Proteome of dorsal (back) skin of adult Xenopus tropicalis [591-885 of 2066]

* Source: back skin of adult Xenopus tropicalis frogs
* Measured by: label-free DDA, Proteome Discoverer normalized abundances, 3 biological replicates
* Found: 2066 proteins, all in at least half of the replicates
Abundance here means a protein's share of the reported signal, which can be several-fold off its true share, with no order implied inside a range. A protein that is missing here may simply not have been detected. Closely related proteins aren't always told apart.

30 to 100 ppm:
Gene name	Accession	Description
A0A6I8RJ02	A0A6I8RJ02	Apolipoprotein C2
A0A803JK78	A0A803JK78	Uncharacterized protein
A0A803JLS2	A0A803JLS2	NSFL1 cofactor p47
a2m	Q566M0	A2m protein
abcf1	A0A8J0QVA8	ATP-binding cassette sub-family F member 1
abi3bp	A0A8J1J4H1	target of Nesh-SH3 isoform X14
acaa2	A0A6I8RGB7	3-ketoacyl-CoA thiolase, mitochondrial isoform X1
acly	A0A6I8QYX1	ATP-citrate synthase
aifm1	Q28IZ0	Apoptosis-inducing factor, mitochondria-associated 1
ak2	A0A6I8SJE1	Adenylate kinase 2, mitochondrial
akr1b1	F7EMI3	Aldo-keto reductase family 1, member B1 (aldose reductase)
aldh18a1	A0A6I8S8K0	Delta-1-pyrroline-5-carboxylate synthase
alpl	A0A803J2H0	Alkaline phosphatase
ank3	A0A8J1JTD5	ankyrin-3 isoform X13
anp32a	Q28CW9	Acidic (Leucine-rich) nuclear phosphoprotein 32 family, member B
ap2b1	F6X9S1	AP complex subunit beta
arcn1	A0A803JJ66	Coatomer subunit delta
arl6ip5	B2GUF7	PRA1 family protein
arpc3	A9UL86	Actin-related protein 2/3 complex subunit 3
arvcf	A0A6I8RM84	ARVCF, delta catenin family member
atl3	Q28I50	Atlastin GTPase 3
atp1b3	Q6P617	Sodium/potassium-transporting ATPase subunit beta
atp5f1c	A0A8J0PHQ6	ATP synthase subunit gamma
atp5f1d	F6TBL3	ATP synthase F1 subunit delta
atp6v1a	Q68F94	H(+)-transporting two-sector ATPase
atp6v1al	A0A6I8R096	H(+)-transporting two-sector ATPase
atp6v1b2	Q0VGW2	Vacuolar proton pump subunit B
avil	A0A7D9NKF1	Advillin
bcat1	A0A803JSL7	Branched-chain-amino-acid aminotransferase
bpnt1	F6TC68	3'(2'), 5'-bisphosphate nucleotidase 1
btf3l4	Q5M8V0	Transcription factor BTF3 homolog 4
ca2	A0A803KJC5	Carbonic anhydrase
calu	Q28BT4	Calumenin
capn11	A0A8J1JI49	calpain-11 isoform X1
capn2	A0A8J1JHY1	Calpain-2 catalytic subunit
capza1	A0A803K3W1	F-actin-capping protein subunit alpha
cav2	Q5FVY9	Caveolin
cbr1.2	A0A6I8S0I2	carbonyl reductase (NADPH)
cd109	A0A6I8PMF1	CD109 antigen
cfl1	A0A6I8PJ81	Cofilin-1
clip1	F6RT15	Proliferating cell nuclear antigen
cluh	A0A8J1J2B9	Clustered mitochondria protein homolog
cmpk1	Q28H12	UMP-CMP kinase
cnn2	Q6NVQ5	Calponin
col14a1	A0A8J0QC88	collagen alpha-1(XIV) chain precursor
col16a1	A0A8J1J4I2	collagen alpha-1(XVI) chain isoform X3
col21a1	A0A8J0QKA9	collagen alpha-1(XXI) chain
col5a1	F7C074	Collagen, type V, alpha 1
col6a6	A0A6I8PVS9	Collagen, type VI, alpha 6
copb2	A0A6I8SS41	Coatomer subunit beta'
cope	A8E5W5	Coatomer subunit epsilon
coro1a	Q6DJ14	Coronin
cotl1	Q28HS5	Coactosin-like 1
cox5b.1	Q28FU1	Cytochrome C oxidase subunit Vb, gene 1
csnk1a1	A0A8J0SF65	casein kinase I isoform X4
ctsa	A0A6I8PU74	Carboxypeptidase
ctsb	Q6P4K2	Cathepsin B
ctsk	Q0IIR8	Cathepsin K
ctsl	Q5FW00	Cathepsin L
cyfip1	A0A6I8RU01	Cytoplasmic FMR1-interacting protein
dbi	Q6PBE8	Diazepam binding inhibitor (Dbi)
dbn1	Q28C06	Drebrin 1
dctn2	Q5FW42	Dynactin subunit 2
ddah1	Q08BT8	dimethylargininase
ddah2	Q6DJ04	dimethylargininase
ddx3x	A0A6I8R4B6	RNA helicase
des.1	Q6P869	Desmin
dlat	B1H2L3	Acetyltransferase component of pyruvate dehydrogenase complex
dld	A0A6I8RYB7	Dihydrolipoyl dehydrogenase
dlst	Q6DIZ2	Dihydrolipoyllysine-residue succinyltransferase component of 2-oxoglutarate dehydrogenase complex, mitochondrial
dst	A0A8J1JM20	dystonin isoform X29
dynll1	Q6DEU5	Dynein light chain
eif2s3	Q5I098	protein-synthesizing GTPase
eif3b	A0A8J0PIE0	Eukaryotic translation initiation factor 3 subunit B
EIF3C	A0A1B8XV82	Eukaryotic translation initiation factor 3 subunit C
eif3d	Q6P8G0	Eukaryotic translation initiation factor 3 subunit D
eif3e	A0A6I8RS04	Eukaryotic translation initiation factor 3 subunit E
eif3h	Q6P381	Eukaryotic translation initiation factor 3 subunit H
eif3m	Q6DK91	Eukaryotic translation initiation factor 3 subunit M
eif6	A0A6I8PSU9	Eukaryotic translation initiation factor 6
eloc	Q28H26	Elongin-C
eml1	A0A6I8QI68	Echinoderm microtubule-associated protein-like 1
epb41l2	A0A8J1JP36	band 4.1-like protein 2 isoform X5
epcam	Q5U4Z2	Epithelial cell adhesion molecule
epyc	F7CB65	Dermatan sulfate proteoglycan 3
erlin2	A0A6I8QUT6	Erlin
etfa	Q28J91	Electron transfer flavoprotein subunit alpha
etfb	Q6P7K1	Electron transfer flavoprotein subunit beta
ethe1	F6WYM3	Ethylmalonic encephalopathy 1
evpl	A0A803KFS7	Envoplakin
ezr	A0A6I8Q8X8	Ezrin
F7DGA6	F7DGA6	Peptidase S1 domain-containing protein
faah.3	A0A6I8QQ81	Fatty acid amide hydrolase, gene 3
fbl	A0A6I8QUW6	Fibrillarin
fkbp2	A9ULB7	peptidylprolyl isomerase
fkbp7-prov	Q5M8U9	peptidylprolyl isomerase
flot2	Q5XHK4	Flotillin
fubp1	A0A6I8QV47	Far upstream element-binding protein 1
gcsh	Q63ZZ2	Glycine cleavage system H protein
gfpt1	A0A6I8SX76	glutamine--fructose-6-phosphate transaminase (isomerizing)
gldc	A0A8J0QJH4	Glycine cleavage system P protein
glod4	A0A6I8PWI7	Glyoxalase domain containing 4
gls	A0A6I8RCG3	glutaminase
gmfb	Q28EV3	Glia maturation factor
gna13	B1H2U7	Guanine nucleotide binding protein (G protein), alpha 13
gnai2	Q6P3M7	Guanine nucleotide-binding protein (G protein), alpha-inhibiting activity polypeptide 2
gpd1l	Q6P824	Glycerol-3-phosphate dehydrogenase 1-like protein
gpx1	A0A8J0PG68	Glutathione peroxidase
h2ax	A0A803J276	Histone H2A
hadhb	Q6P8B9	Hydroxyacyl-CoA dehydrogenase trifunctional multienzyme complex subunit beta
hars2	F7A0W8	histidine--tRNA ligase
hba4	Q38IV9	Alpha globin larval-7
hbd	Q6DET0	Hemoglobin subunit delta
hdac2	Q28CG8	Histone deacetylase
hebp1	Q6DJ66	Heme-binding protein 1
hexb	F6X046	Beta-hexosaminidase
hibadh	Q5BKJ0	3-hydroxyisobutyrate dehydrogenase
hint1	Q28FL4	Histidine triad nucleotide-binding protein 1
hnrnpa3	A0A803KIQ9	Heterogeneous nuclear ribonucleoprotein A3
hnrnpc	A0A8J0SJY3	heterogeneous nuclear ribonucleoproteins C1/C2 isoform X2
hnrnph1	A0A7D9NL39	Heterogeneous nuclear ribonucleoprotein H1
hsd17b8	Q28IT0	Hydroxysteroid (17-beta) dehydrogenase 8
hspa1a	A0A6I8SRC1	Heat shock protein family A (Hsp70) member 1A
hspe1	Q6DDD2	10 kDa heat shock protein, mitochondrial
htra1	A0A803JKM2	Serine protease HTRA1
hyou1	A0A8J1JSZ1	hypoxia up-regulated protein 1 isoform X2
iars1	F6RT79	isoleucine--tRNA ligase
idh1	F6WI63	Isocitrate dehydrogenase
ilf2	A0A803JM25	Interleukin enhancer-binding factor 2 homolog
kars1	A0A8J0SBA0	Lysine--tRNA ligase
khsrp	A0A6I8QEK1	KH-type splicing regulatory protein
krt19	Q6P7K6	keratin 19
krt61	A0A6I8Q7P8	Keratin 61
ktn1	A0A6I8PWW8	Kinectin 1
lama2	A0A8J0T3H2	laminin subunit alpha-2 isoform X1
lamc2	A0A6I8Q9Q7	Laminin subunit gamma-2
LOC100125139	A4QNC8	LOC100125139 protein
LOC100145804	B1WBK8	glutamine--tRNA ligase
LOC100485665	A0A8J1IUC4	LOW QUALITY PROTEIN: uncharacterized protein LOC100485665
LOC100488698	A0A8J0R2X0	histone H1B-like
LOC100492280	A0A8J1JTY5	procollagen-proline 4-dioxygenase
LOC100492889	A0A6I8RN11	Nicotinamide N-methyltransferase
LOC100495238	A0A8J0QW31	Uncharacterized protein LOC100495238
LOC100497003	A0A6I8RWS1	Nicotinamide N-methyltransferase
LOC100497323	A0A8J0QQR4	nicotinamide N-methyltransferase
LOC100497639	A0A803JN68	Nicotinamide N-methyltransferase
LOC100497910	A0A803J2A4	Thioredoxin
LOC100498493	F7ANP0	Glutathione S-transferase omega
LOC100498622	A0A6I8Q0P3	Sex hormone-binding globulin
LOC100498635	A0A8J0R2Q6	Uncharacterized protein LOC100498635
LOC101731543	A0A8J0QWR7	Uncharacterized protein LOC101731543 isoform X1
LOC101731924	A0A1B8Y762	nicotinamide N-methyltransferase
LOC101732876	A0A803KD42	Histone H1B-like
LOC101734287	A0A6I8QS65	Uncharacterized LOC101734287
LOC101734291	A0A8J1K1U2	von Willebrand factor A domain-containing protein 5A-like
LOC101734536	A0A8J0R3K2	cysteine-rich venom protein 1-like
LOC101735031	A0A1B8Y774	Nicotinamide N-methyltransferase
LOC105946059	A0A803KF60	Epoxide hydrolase
LOC105946905	A0A8J1JDZ8	integumentary mucin B.1
LOC108648789	F7DXM3	Prostasin
LOC116406866	A0A8J1IT98	titin-like
LOC116406950	A0A8J1IQV8	Uncharacterized protein LOC116406950
LOC116407719	A0A8J1IV41	xenoxin-1-like
LOC116408062	A0A8J1IYK6	WAP four-disulfide core domain protein 5-like
LOC407938	Q6NVR4	Dipeptidyl peptidase 1
LOC448367	A0A8J1INW1	ficolin-like isoform X2
LOC734098	B1WB34	LOC734098 protein
lrg1	A0A803JN07	Leucine-rich alpha-2-glycoprotein 1
lrpprc	Q28C74	Leucine-rich PPR motif-containing protein, mitochondrial
lrrc20	A0A803KL53	Leucine rich repeat containing 20
lrrc59	A0A5S6L1D6	Leucine-rich repeat-containing protein 59
map2k1	A0A6I8Q5L8	Mitogen-activated protein kinase kinase 1
map4	A0A8J1JSZ0	Microtubule-associated protein
marveld3	F6T247	Enoyl-CoA hydratase, short chain, 1, mitochondrial
mat1a	A9JTV0	S-adenosylmethionine synthase
matn1	Q5BKH6	MGC108367 protein
matn2	Q6P3N7	Matrilin 2
mfap2	Q6P8D5	Microfibril associated protein 2
mgc89178	F7A3R4	Mgc89178 protein
mrc2	A0A6I8RJC3	Mannose receptor C type 2
mthfd1	A0A6I8RU45	C-1-tetrahydrofolate synthase, cytoplasmic
myof.1	F7CDW5	Myoferlin, gene 1
n4bp2l2	F7CY70	Pyruvate dehydrogenase E1 component subunit alpha
nars1	A0A6I8RDS8	asparagine--tRNA ligase
ndrg1	A0A6I8QND1	Protein NDRG1
ndufs1	A0A803K4M4	NADH-ubiquinone oxidoreductase 75 kDa subunit, mitochondrial
nefl	B4F721	Neurofilament light polypeptide
niban2	B0JZU6	LOC100145245 protein
nid2	A0A8J0SV11	nidogen-2 isoform X1
npepl1	Q4VA75	aminopeptidase like 1
npm1	Q6PBF8	Nucleophosmin
nsf	Q0IJ19	Vesicle-fusing ATPase
nucb2	Q5EB33	Nucleobindin 2
nutf2	Q5XGB6	Nuclear transport factor 2
ogdh	A0A6I8SYF4	oxoglutarate dehydrogenase (succinyl-transferring)
optn	F6UGX6	Neurofilament medium polypeptide
pcbd2	A0A8J0QH22	4a-hydroxytetrahydrobiopterin dehydratase
pcbp3	Q6GLD4	Novel protein similar to poly(RC) binding protein 2
pcmt1	Q5BKH1	Protein-L-isoaspartate O-methyltransferase
pdia4	A0A6I8ST10	Protein disulfide-isomerase A4
pebp1.2	A0A803J5N1	Phosphatidylethanolamine-binding protein 1, gene 2
pfn2	B3DLT3	Profilin
pgam1	B0BM04	Phosphoglycerate mutase
pgm1	Q6NVJ0	Phosphoglucomutase-1
pgpep1l	F6R862	ATP synthase subunit O, mitochondrial
pgrmc1	Q6DF17	Progesterone receptor membrane component 1
plcd3	A0A8J1J1A0	Phosphoinositide phospholipase C
plp1	Q4QQQ6	Proteolipid protein 1
ppp1cb	Q5I085	Serine/threonine-protein phosphatase PP1-beta catalytic subunit
ppp1cc	A0A5S6P0B4	Serine/threonine-protein phosphatase PP1-gamma catalytic subunit
ppp2r1b	F7AAX3	Protein phosphatase 2 regulatory subunit A, beta
ppp3r1	Q6VN50	Protein phospatase 3 regulatory subunit B alpha isoform type 1
prdx2	A0A1B8Y413	Peroxiredoxin 2
prkar2a	A0A6I8Q2A9	Protein kinase, cAMP-dependent, regulatory subunit type II alpha
prp19	Q28E36	Pre-mRNA-processing factor 19
prx	A0A803KAV7	Periaxin
psma2	Q28GV0	Proteasome subunit alpha type
psma3	Q5PPP6	Proteasome subunit alpha type
psma4	Q66JK8	Proteasome subunit alpha type
psma5	A0A803KJS7	Proteasome subunit alpha type
psmb3	A9ULB6	Proteasome subunit beta
psmb4	Q28BW4	Proteasome subunit beta
psmc4	Q66JJ6	26S proteasome regulatory subunit 6B
psmc5	A0A6I8Q2F5	Proteasome 26S subunit, ATPase 5
psmc6	Q6P307	26S protease regulatory subunit 10B
psmd11	F6XBL2	26S proteasome non-ATPase regulatory subunit 11
psmd13	F6VLC5	26S proteasome non-ATPase regulatory subunit 13
psmd14	F6ZSY4	26S proteasome non-ATPase regulatory subunit 14
psme1	Q28IE2	Proteasome (Prosome macropain) activator subunit 1 (Pa28 alpha)
psme2	A0A803KKG9	Proteasome activator subunit 2
ptbp1	F6YXS8	Polypyrimidine tract-binding protein 1
pycr1	A0A6I8Q7R4	Pyrroline-5-carboxylate reductase
qsox1	F6YXP5	Sulfhydryl oxidase
rab10	A0A803JD37	RAB10, member RAS oncogene family
rab11b.1	Q5XH99	RAB11B, member RAS oncogene family
rab2a	F7A3D5	RAB2A, member RAS oncogene family
rock1	A0A6I8T093	non-specific serine/threonine protein kinase
rpl13	F6PX66	60S ribosomal protein L13
rpl19	Q6AZL5	Ribosomal protein L19
rpl28	A0A803KGS5	60S ribosomal protein L28
rpl31	A0A6I8R5M2	60S ribosomal protein L31
rpl32	A0A6I8R301	Provisional ortholog of ribosomal protein L32
rpl35a	Q6DDB6	60S ribosomal protein L35a
rpl36	Q6DER2	Large ribosomal subunit protein eL36
rps10	F6TC31	Ribosomal protein S10
rps11	Q6DEP5	40S ribosomal protein S11
rps16	Q5XGA8	40S ribosomal protein S16
rps19	A0A6I8RJS4	40S ribosomal protein S19
rps21	Q6DDC6	Small ribosomal subunit protein eS21
rps27	A0A803JMH6	40S ribosomal protein S27
ruvbl1	F6Q5T7	RuvB-like helicase
ruvbl2	F6V8F8	RuvB-like helicase
scml4	Q6DEQ5	40S ribosomal protein S20
sdha	Q28ED0	Succinate dehydrogenase [ubiquinone] flavoprotein subunit, mitochondrial
sept2-B	A1L0Y5	Septin-2B
septin10	A0A8J0S7H7	Septin
septin7	A0A8J0R5E6	Septin
septin9	A0A6I8RJE5	Septin 9
serbp1	F7AZG2	SERPINE1 mRNA binding protein 1
serpind1	Q5FW33	MGC107849 protein
serpinf1	A0A803JMI4	Serpin peptidase inhibitor, clade F (alpha-2 antiplasmin, pigment epithelium-derived factor), member 1
snu13	Q6P8E9	NHP2-like protein 1
sparc	A0A803KHC2	SPARC
spcs3	A0A6I8PWZ5	Signal peptidase complex subunit 3
spr	B0BML7	Sepiapterin reductase
sqor	Q5HZC5	Hypothetical LOC548362
st13	Q6DIN1	ST13, Hsp70-interacting protein
stmn1	F7EUJ1	Stathmin
sub1	Q6DJR3	Activated RNA polymerase II transcriptional coactivator p15
suclg1	A0A6I8S5E0	Succinate--CoA ligase
sypl1	Q6P622	Synaptophysin-like 1
tbp	G1K3D5	Thioredoxin domain-containing protein 12
tcf3	F7A2I0	UV excision repair protein RAD23
tgm5	F6Z5P5	Transglutaminase 5
thbs1	A0A6I8RQ44	Thrombospondin-1
tmed4	F6VD89	Transmembrane p24 trafficking protein 4
tmed7	A0A6I8R405	Transmembrane p24 trafficking protein 7
tnnc2	F7CZA2	Troponin C2, fast skeletal type
tpm3	A0A803J4C8	Tropomyosin 3
tpm4	A0A8J0SMY9	tropomyosin alpha-4 chain isoform X4
trim69.1	A0A6I8RQM0	Tripartite motif-containing 69, gene 1
tubb6	G1K3L3	Tubulin beta chain
txnrd3	A0A6I8RXR0	thioredoxin-disulfide reductase
u2af2	Q6NVN9	Splicing factor U2AF subunit
uba5	Q6GLG7	Ubiquitin-like modifier-activating enzyme 5
uggt1	A0A8J0QRZ4	UDP-glucose:glycoprotein glucosyltransferase 1 isoform X3
uqcrfs1	Q6PBC5	Cytochrome b-c1 complex subunit Rieske, mitochondrial
usp9x	A0A8J1J4K1	ubiquitinyl hydrolase 1
vps35	B3DL72	Vacuolar protein sorting-associated protein 35
XB5967085	A0A803K096	MAC-inhibitory protein
XENTR_v90025855mg	A0A1B8Y5Q6	Alpha-2-macroglobulin-like
XENTR_v90027139mg	F6SP77	Cytochrome b5 heme-binding domain-containing protein
XENTR_v90027448mg	A0A1B8Y9Z8	Phosphoinositide phospholipase C
XENTR_v900283715mg	A0A1B8Y9G7	IgGFc-binding protein
XENTR_v90030200mg	A0A1B8Y7C9	Collagen alpha-1(XXVIII) chain